## Homo sapiens GTF2A2 Transcription initiation factor IIA subunit 2 [P52657]

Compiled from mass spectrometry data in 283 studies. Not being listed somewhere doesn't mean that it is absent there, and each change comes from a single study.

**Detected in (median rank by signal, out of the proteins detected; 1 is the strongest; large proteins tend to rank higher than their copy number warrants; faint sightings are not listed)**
* Mast97 cells — no. 730 of 8700 (1 study)
* MAST109 cells — no. 900 of 8700 (1 study)
* KCNR cells — no. 1100 of 8700 (1 study)
* SW1463 cells — no. 1400 of 8600 (1 study)
* A2780 cells — no. 1500 of 7600 (2 studies)
* Merkel cell carcinoma xenograft tumor (Homo sapiens with Mus musculus) — no. 1800 of 11000 (1 study)
* SK-N-BE(2) cells — no. 1700 of 7600 (1 study)
* chronic lymphocytic leukemia cells — no. 1300 of 4000 (2 studies, 1000 to 1500)
* LNCaP AI cells — no. 1700 of 6700 (1 study)
* NCI-H23 cells — no. 1500 of 5400 (2 studies, 820 to 2200)
* HPAF-II cells — no. 930 of 1900 (1 study)
* vertebra bone marrow — no. 1600 of 5400 (1 study)
* blastocyst — no. 1700 of 5800 (1 study)
* pelvis bone marrow — no. 1700 of 5500 (1 study)
* A431 cells — no. 2100 of 7900 (3 studies, 2000 to 2200)
* lung adenocarcinoma cells — no. 2100 of 7100 (2 studies, 2000 to 2300)
* trophectoderm-like cells — no. 2400 of 8600 (1 study)
* EA.hy926 cells — no. 2300 of 7900 (2 studies, 1500 to 3200)
* SK-MEL-147 cells — no. 2400 of 8000 (1 study)
* Jurkat cells — no. 2200 of 6700 (8 studies, middle half 1900 to 2600)
* SiHa cells (Homo sapiens with Human papillomavirus type 16) — no. 1700 of 3900 (1 study)
* AGS cells — no. 1900 of 5300 (3 studies, 1800 to 2400)
* neurons — no. 2000 of 5800 (1 study)
* NCI-H1975 cells — no. 2400 of 7900 (1 study)
* craniopharyngioma — no. 2000 of 5300 (1 study)
* NCI-H2030 cells — no. 2100 of 5600 (2 studies, 1800 to 2400)
* iPSC-derived midbrain dopaminergic neurons — no. 2300 of 6800 (2 studies, 930 to 3700)
* neural progenitor cells — no. 2400 of 7300 (3 studies, 1600 to 3100)
* Ishikawa cells — no. 2500 of 6800 (1 study)
* double-positive cells — no. 2300 of 5800 (1 study)
* telencephalic organoids — no. 2400 of 5900 (1 study)
* liver sinusoidal endothelial cells — no. 2600 of 6800 (1 study)
* A375 cells — no. 2900 of 8000 (4 studies, 2300 to 4200)
* stratum corneum — no. 2000 of 3500 (1 study)
* BLM cells — no. 2900 of 7700 (1 study)
* dermal microvascular endothelial cells — no. 2700 of 6700 (2 studies, 1600 to 3900)
* HEK293 cells — no. 2900 of 7200 (15 studies, middle half 2300 to 3700)
* lung — no. 3300 of 8800 (3 studies, 3100 to 3400)
* LPS141 cells — no. 2800 of 6600 (1 study)
* SaOS-2 cells — no. 2600 of 5400 (2 studies, 1400 to 3700)
* MDA-MB-231 cells — no. 2900 of 6700 (8 studies, middle half 2800 to 3200)
* rectal cancer — no. 2200 of 4000 (1 study)
* SK-MEL-2 cells — no. 2900 of 6600 (1 study)
* Panc-1 cells — no. 2900 of 6600 (3 studies, 2500 to 4200)
* embryonic stem cells — no. 3300 of 8400 (2 studies, 1900 to 4700)
* breast tumor — no. 3000 of 6700 (1 study)
* induced neurons — no. 3100 of 7000 (4 studies, 2000 to 3900)
* pancreatic duct-like organoids — no. 2700 of 5200 (2 studies)
* neural stem cells — no. 3500 of 8400 (2 studies, 2300 to 4600)
* H4 neuroglioma cells — no. 2200 of 3500 (1 study)
* Flp-In 293 cells — no. 3300 of 7700 (1 study)
* skin fibroblasts — no. 3300 of 7300 (2 studies, 3000 to 3600)
* fibroblasts (Homo sapiens with Human betaherpesvirus 5) — no. 3200 of 6900 (1 study)
* HMC3 cells — no. 3600 of 8200 (1 study)
* SH-SY5Y cells — no. 3500 of 7500 (9 studies, middle half 2600 to 4200)
* A673 cells — no. 3200 of 6300 (1 study)
* neuroblastoma cells — no. 2500 of 3800 (1 study)
* induced pluripotent stem cells — no. 3500 of 7800 (5 studies, 2600 to 4300)
* EBC-1 cells — no. 3400 of 7100 (1 study)
* SK-OV-3 cells — no. 2800 of 4800 (1 study)
* H1299 cells — no. 3500 of 7500 (2 studies, 2700 to 4300)
* U937 cells — no. 3400 of 6800 (2 studies, 3100 to 3600)
* melanoma — no. 3200 of 6100 (2 studies, 1900 to 4400)
* 293T cells (Homo sapiens with Severe acute respiratory syndrome coronavirus 2) — no. 3600 of 7600 (1 study)
* cerebral organoids — no. 3600 of 7500 (3 studies, 2600 to 5000)
* MD55A3 cells — no. 3600 of 7700 (1 study)
* 293T cells — no. 3600 of 7600 (1 study)
* HFFF2 cells (Homo sapiens with Human betaherpesvirus 5) — no. 3400 of 6800 (1 study)
* T47D cells — no. 3300 of 6400 (2 studies, 2600 to 4100)
* AML cells — no. 3400 of 6600 (1 study)
* BT-549 cells — no. 3600 of 7200 (2 studies, 2800 to 4400)
* Caco-2 cells — no. 3600 of 7400 (1 study)
* skin — no. 2900 of 4800 (1 study)
* skull bone marrow — no. 2800 of 4300 (1 study)
* valve interstitial cells — no. 3700 of 7600 (1 study)
* lymphoma cell lines — no. 4000 of 9100 (1 study)
* MCF-7 cells — no. 3600 of 7000 (14 studies, middle half 2400 to 4600)
* DLD-1 cells — no. 3700 of 7800 (4 studies, 2600 to 5200)
* pancreatic neuroendocrine neoplasm — no. 3500 of 7000 (1 study)
* cervical squamous cell carcinoma cells — no. 3400 of 6300 (1 study)
* prostate cancer organoids — no. 3600 of 7100 (1 study)
* mobilized peripheral blood CD34+ cells — no. 3900 of 8300 (1 study)
* Ramos cells — no. 3200 of 5500 (2 studies, 2500 to 3800)
* MelJuSo cells — no. 3500 of 6700 (1 study)
* HAP1 cells — no. 3900 of 8100 (4 studies, 3400 to 4900)
* Caco-2 cells (Homo sapiens with Severe acute respiratory syndrome coronavirus 2) — no. 3700 of 7400 (1 study)
* HEK293T cells — no. 3700 of 7400 (11 studies, middle half 3200 to 4500)
* osteosarcoma cells — no. 3600 of 7100 (1 study)
* luminal progenitor cells — no. 3300 of 5800 (1 study)
* MCF10A cells — no. 3900 of 8300 (2 studies)
* pericytes (Homo sapiens with Severe acute respiratory syndrome coronavirus 2) — no. 3500 of 6500 (1 study)
* pericytes (Homo sapiens with Human immunodeficiency virus 1 with Severe acute respiratory syndrome coronavirus 2) — no. 3500 of 6500 (1 study)
* Kasumi-1 cells — no. 2800 of 4200 (1 study)
* Calu-3 cells — no. 3800 of 7400 (2 studies, 3500 to 4100)
* 2-cell embryo — no. 3400 of 6100 (1 study)
* pericytes — no. 3500 of 6500 (1 study)
* PSN1 cells — no. 4200 of 8900 (1 study)
* Huh7 cells (Homo sapiens with Severe acute respiratory syndrome coronavirus 2) — no. 3400 of 5900 (2 studies, 2800 to 4000)
* choroid plexus organoids — no. 3500 of 6300 (1 study)
* Calu-3 cells (Homo sapiens with Severe acute respiratory syndrome coronavirus 2) — no. 3800 of 7400 (3 studies, 3400 to 4300)
* pancreatic islets — no. 3000 of 4700 (1 study)
* umbilical vein endothelial cells — no. 3400 of 5900 (2 studies, 3000 to 3900)
* WM239A cells — no. 3800 of 7200 (1 study)
* U1 cells (Homo sapiens with Human immunodeficiency virus 1) — no. 3600 of 6400 (1 study)
* OE33 cells — no. 3300 of 5500 (1 study)
* VCaP cells — no. 3600 of 6300 (2 studies, 2400 to 4700)
* HepG2 cells — no. 4100 of 8200 (8 studies, middle half 3700 to 5200)
* gastric cancer cell lines — no. 3900 of 7500 (1 study)
* glioblastoma cells — no. 3800 of 7200 (3 studies, 2100 to 5700)
* leukemic stem/progenitor cells — no. 4000 of 7800 (1 study)
* pancreatic stellate cells — no. 2900 of 4200 (1 study)
* MOLT-4 cells — no. 3400 of 5600 (2 studies, 3300 to 3400)
* coronary artery endothelial cells — no. 3100 of 4800 (1 study)
* head and neck squamous cell carcinoma tumor — no. 4300 of 9200 (1 study)
* AC16 cells (Homo sapiens with Severe acute respiratory syndrome coronavirus 2) — no. 3000 of 4400 (1 study)
* PC-3 cells — no. 3900 of 7200 (2 studies, 3200 to 4700)
* MV4-11 cells — no. 4200 of 8400 (2 studies, 1900 to 6600)
* fibroblasts — no. 3900 of 7200 (2 studies, 3800 to 4000)
* JeKo-1 cells — no. 3500 of 5500 (1 study)
* myotubes — no. 3200 of 4800 (1 study)
* mesangial cells — no. 3900 of 6800 (1 study)
* HCT116 cells — no. 3900 of 6900 (10 studies, middle half 3200 to 4500)
* Hs 578T cells — no. 3600 of 5800 (1 study)
* cortical organoids — no. 3300 of 4900 (1 study)
* K562 cells — no. 4100 of 7500 (6 studies, 2900 to 5200)
* midbrain organoids — no. 3800 of 6300 (1 study)
* embryoid bodies — no. 4100 of 7200 (1 study)
* cultured cancer cells — no. 4400 of 8300 (1 study)
* U2OS cells — no. 3900 of 6700 (6 studies, 1700 to 5100)
* NCI-H1568 cells — no. 4100 of 7200 (1 study)
* K029A cells — no. 3900 of 6600 (1 study)
* pancreas — no. 3800 of 6200 (1 study)
* giant cell tumor of bone cells — no. 4100 of 7000 (1 study)
* prostate cancer cells — no. 4500 of 8400 (2 studies, 4000 to 4900)
* pleura — no. 3700 of 5500 (1 study)
* LNCaP cells — no. 4000 of 6600 (3 studies, 1600 to 4800)
* A549-ACE2 cells — no. 4000 of 6300 (1 study)
* tumor — no. 3900 of 6200 (1 study)
* HT-1080 cells — no. 4600 of 8500 (2 studies, 3800 to 5400)
* astrocytes (Homo sapiens with Severe acute respiratory syndrome coronavirus 2) — no. 3800 of 5600 (1 study)
* HFFF2 cells — no. 4100 of 6700 (1 study)
* BJ-5ta cells — no. 4000 of 6400 (1 study)
* brain microvascular endothelial cells — no. 3900 of 5900 (2 studies, 2600 to 5300)
* placenta barrier model — no. 4300 of 7000 (1 study)
* OECM-1 cells — no. 4200 of 6700 (1 study)
* medulloblastoma — no. 4300 of 7200 (1 study)
* stem cell-derived cerebral organoids — no. 3800 of 5600 (1 study)
* astrocytes (Homo sapiens with Human immunodeficiency virus 1 with Severe acute respiratory syndrome coronavirus 2) — no. 3800 of 5600 (1 study)
* LM2 cells — no. 4400 of 7400 (1 study)
* TT cells — no. 4600 of 8100 (1 study)
* bone marrow mesenchymal stem cells — no. 4300 of 7100 (1 study)
* HT-29 cells — no. 4900 of 9100 (3 studies, 3100 to 5000)
* astrocytes — no. 3800 of 5600 (1 study)
* A549-ACE2 cells (Homo sapiens with Severe acute respiratory syndrome coronavirus 2) — no. 4100 of 6300 (1 study)
* SW480 cells — no. 4600 of 7900 (3 studies, 2800 to 5100)
* SW620 cells — no. 4600 of 7900 (1 study)
* differentiated neural progenitor cells — no. 4000 of 5900 (1 study)
* MEG-01 cells — no. 4500 of 7300 (2 studies, 4200 to 4700)
* A549 cells — no. 4500 of 7400 (8 studies, middle half 4200 to 4800)
* RKO cells — no. 4500 of 7300 (3 studies, 3300 to 4900)
* breast — no. 4100 of 5900 (1 study)
* iPSC-derived neurons — no. 4600 of 7400 (2 studies, 3900 to 5400)
* cancer cell lines — no. 4600 of 7300 (1 study)
* MCF7 and T47D cells — no. 4700 of 7400 (1 study)
* foreskin fibroblasts — no. 4600 of 7200 (1 study)
* iPSC-derived neuronal cells — no. 4800 of 7600 (1 study)
* ovarian tumor — no. 4700 of 7300 (1 study)
* SEM cells — no. 5000 of 8100 (1 study)
* GP2d cells — no. 4300 of 6200 (1 study)
* iPSC-derived retinal pigment epithelium — no. 4800 of 7600 (1 study)
* LS180 cells — no. 5700 of 11000 (1 study)
* COR-L24 cells — no. 5100 of 8500 (1 study)
* Huh7 cells — no. 5200 of 9000 (4 studies, 4000 to 6900)
* iPSC-derived neural cells — no. 5100 of 8300 (1 study)
* 1BR3-hTERT cells — no. 4800 of 7400 (1 study)
* prefrontal cortex — no. 5200 of 8500 (1 study)
* BT-20 cells — no. 5100 of 8100 (1 study)
* HEK293 Flp-In cells — no. 5200 of 8400 (1 study)
* Ewing sarcoma cells — no. 4800 of 7300 (1 study)
* THP-1 macrophages (Homo sapiens with Vaccinia virus) — no. 4900 of 7200 (1 study)
* MDA-MB-468 cells — no. 5400 of 8800 (2 studies, 4100 to 6800)
* H441 cells — no. 5100 of 7600 (1 study)
* SNU-C5 cells (Homo sapiens with Escherichia coli) — no. 5600 of 9100 (1 study)
* iPSC-derived astrocytes (Homo sapiens with JC polyomavirus) — no. 5100 of 7600 (1 study)
* SNU-C5 cells — no. 5200 of 8000 (1 study)
* osteoblasts — no. 5000 of 7100 (1 study)
* cholangiocytes — no. 5100 of 7500 (1 study)
* LP-1 cells — no. 5300 of 8100 (1 study)
* NALM-6 cells — no. 5400 of 8100 (1 study)
* NB1 cells — no. 5800 of 8300 (2 studies, 4700 to 7000)
* kidney tubular epithelial cells — no. 6300 of 9200 (1 study)
* SK-MEL-28 cells — no. 7000 of 11000 (1 study)
* NCI-H660 cells — no. 6600 of 9500 (1 study)
* 1321N1 cells — no. 7100 of 11000 (1 study)

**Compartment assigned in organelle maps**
* cytosol (UniProt gives nucleus) — U2OS cells, SGBS adipocytes
* nucleus — NCI-H2009 cells

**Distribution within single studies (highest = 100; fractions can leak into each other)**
* liver sinusoidal endothelial cells 100, Kupffer cells 47, hepatocytes 6
* RKO cells 100, induced pluripotent stem cells 90, HT-29 cells 42
* SK-MEL-1 cells 100, A375 cells 77, RPMI-7951 cells 72, SH-4 cells 56, down to G-361 cells 30
* PH5CH hepatocytes 100, SNU-387 cells 71, HLE cells 64, HLF cells 62, down to HuH-1 cells 38
* NCI-H2030 cells 100, A431 cells 68, MCF7 cells 58, Jurkat cells 55, down to K562 cells 14
* PH5CM-LTb1 cells 100, PH5CH-LTm cells 94, PH5CH cells 57, SNU-387 cells 40, down to HuH-1 cells 21
* fractions of neural stem cells: cytosol 100, whole 91, nucleus 47
* MOLM-16 cells 100, K562 cells 53, NOMO-1 cells 49
* fractions of MDA-MB-231 cells: large extracellular vesicles 100, small extracellular vesicles 39, blebbisomes 36, motile vesicles 16

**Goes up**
* human 22Rv1 prostate cancer cells vs human RWPE-1 benign prostate epithelial cells; 22Rv1 prostate cancer cells vs benign RWPE-1 cells, both in MEM: 1.5x (n=3)
* human neural stem cells differentiated in culture for 14 days vs human neural stem cells in culture; 14 days of differentiation (PBS) vs undifferentiated: 1.7x (n=3)
* human HAP1 wild-type cells; IFNγ vs untreated: 1.8x (n=3)
* human HEK293T cells; MG132 vs DMSO in cysteine-free medium: quantified only in MG132 cys-free (n=4)
* H9 human embryonic stem cells differentiating into induced neurons by NGN2 induction; day 8 vs day 0 of neuronal differentiation: 1.3x (n=2)
* human iPSC-derived cells carrying doxycycline-inducible NGN2, cultured feeder-free; day 7 of neuronal induction vs undifferentiated iPSCs: 1.8x (n=3)
* human K029A melanoma cells; chronic BRAF-inhibitor resistant vs parental, both DMSO-treated: 1.5x (n=3)
* human LNCaP prostate cancer cells vs human RWPE-1 benign prostate epithelial cells; LNCaP prostate cancer cells vs benign RWPE-1 cells, both in MEM: 2.5x (n=3)
* human MCF7 breast cancer cells; long-term estrogen-deprived (LTED) cells in their own estrogen-free medium vs parental cells in normal medium: 1.5x (n=3)
* human MCF7 breast cancer cells; long-term estrogen deprivation vs parental regular medium: 1.7x (n=3)
* human NCI-H1944 lung adenocarcinoma cells; IFN-γ (48 h) vs no IFN-γ, both with negative control siRNA: 1.4x (n=3)
* human PaTu-8902 pancreatic cancer cells; 500 nM brequinar (7 days) vs DMSO: 1.3x (n=3)
* human PaTu-8902 pancreatic cancer cells; 5 uM brequinar (7 days) vs DMSO: 2.3x (n=3)
* in vitro differentiated human SGBS adipocytes; 10 µM TBBPA vs DMSO (8 days): 1.6x (n=4)
* human SH-SY5Y neuroblastoma cells; heterozygous USP7 knockout vs wild type, differentiated: 1.8x (n=3)
* human SH-SY5Y neuroblastoma cells; differentiated vs undifferentiated, wild type: 1.8x (n=3)

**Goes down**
* human CHLA-25 Ewing sarcoma cells with doxycycline-inducible EWSR1-ERG shRNA; doxycycline-induced EWSR1-ERG knockdown vs untreated: 1.7x (n=3)
* adipocytes differentiated in culture from stromal vascular fraction cells of human subcutaneous adipose tissue; rosiglitazone vs solvent control: 1.7x (n=7)
* embryoid bodies differentiated from human H9 embryonic stem cells vs human H9 embryonic stem cells; embryoid body differentiation vs undifferentiated stem cells: 1.4x (n=3)
* human HCC827 lung adenocarcinoma cells; gefitinib-resistant HCC827/GR vs parental HCC827: 1.7x (n=3)
* human HT-1080 fibrosarcoma cells; miR-940 overexpression vs control pre-miR transfection: 1.8x (n=4)
* NP-40-soluble fraction of human IMR90 lung fibroblasts; replicative senescent vs proliferative: 1.6x (n=4)
* human induced pluripotent stem cells differentiated into keratinocytes in culture; day 17 of differentiation vs day 0: 3.5x (n=5)
* human Ff-I01 iPSCs differentiated into hepatocyte-like cells in 2D culture; day 13 of differentiation vs day 0 iPSCs: 1.6x (n=3)
* human MDA-MB-231 breast cancer cells; palbociclib (7 days) vs DMSO, in serum-containing medium: 2x (n=2)
* human MDA-MB-231 breast cancer cells; palbociclib (7 days) vs DMSO, serum-free medium for the last 24 h: 1.6x (n=3)
* human MHH-ES-1 Ewing sarcoma cells with doxycycline-inducible EWSR1-FLI1 shRNA; doxycycline-induced EWSR1-FLI1 knockdown vs untreated: 2.1x (n=3)
* primary human myotubes differentiated in culture from skeletal muscle myoblasts in serum-free medium; day 10 vs day 1 of differentiation, without IGF1: 1.7x (n=4)
* human PC3 prostate cancer cells vs human RWPE-1 benign prostate epithelial cells; PC3 prostate cancer cells vs benign RWPE-1 cells, both in MEM: 2.1x (n=3)
* human ReNcell neural stem cells differentiated into neurons; day 3 vs day 0 of neuronal induction, 2D culture: 1.5x (n=2)
* human ReNcell neural stem cells differentiated into neurons; day 8 vs day 0 of neuronal induction, 2D culture: 1.9x (n=2)
* human ReNcell neural stem cells differentiated into neurons; day 18 vs day 0 of neuronal induction, 2D culture: 2.1x (n=2)
* human ReNcell neural stem cells differentiated into neurons; day 3 vs day 0 of neuronal induction, 3D culture: 1.7x (n=2); this study has 2 more such comparisons
* human U937 promonocytic cells; DON vs untreated: 1.4x (n=3)
* human U937 promonocytic cells; DON plus prostratin vs untreated: 1.5x (n=3)
* human UM-Chor1 chordoma cells expressing Cas9; TBXT-inhibiting DARPin D4 vs control DARPin E3_5, both with non-targeting sgRNA: 2.2x (n=3)
* human UM-Chor1 chordoma cells expressing Cas9; TBXT-inhibiting DARPin D4 vs control DARPin E3_5, both with IGFBP3 knockout: 2.1x (n=3)

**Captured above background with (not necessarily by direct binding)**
* streptavidin pull-downs of biotinylated proteins from human A375 melanoma cells expressing TurboID-HMGB2 vs streptavidin pull-downs of biotinylated proteins from human A375 melanoma cells expressing nuclear-localized TurboID; TurboID-HMGB2 pull-down vs nuclear-localized TurboID control: 2.9x (n=3)
* anti-His pull-downs from human A549 lung carcinoma cells transfected with GFP-His-tagged constructs; NCAP-GFP-His pull-down vs GFP-His alone, both untreated: quantified only in NCAP, untreated (n=3)
* His-PARP10 pull-downs from human HCT116 cell lysate; PARP10 pull-down vs control pull-down: quantified only in PARP10 (n=4)
* anti-Strep pull-downs from human HEK293 Flp-In T-REx cells inducibly expressing SH-tagged bait; SH-SZT2 pull-down (starved) vs SH-GFP pull-down: quantified only in SZT2 starved (n=6)
* streptavidin pull-downs from human HEK-293 cells expressing AP-ubiquitin and BirA constructs; BirA-RAD18 vs BirA control, both UV-exposed with biotin: 2.8x (n=3)
* streptavidin pull-downs of biotinylated proteins from human MRC-5/hTERT lung fibroblasts expressing TurboID fusions; IRF9-TurboID vs TurboID-GFP, both with IFN-α2 for 20 min: 3.1x (n=3)

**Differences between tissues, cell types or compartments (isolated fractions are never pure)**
* Homo sapiens; HepG2 cells vs PH5CH hepatocytes: 1.8x lower (n=3)
* Homo sapiens; HLE cells vs PH5CH hepatocytes: 1.5x lower (n=3)
* Homo sapiens; HT-29 cells vs iPSCs: 2.1x lower (n=3)
* Homo sapiens; liver sinusoidal endothelial cells vs hepatocytes: 18x higher (n=3)
* human neural stem cells; nucleus vs whole cell input: 2x lower (n=4)
* human neural stem cells; nucleus vs cytosol: 2.2x lower (n=4)
* Homo sapiens; whole adipose tissue vs stromal vascular fraction: 2.1x lower (n=7)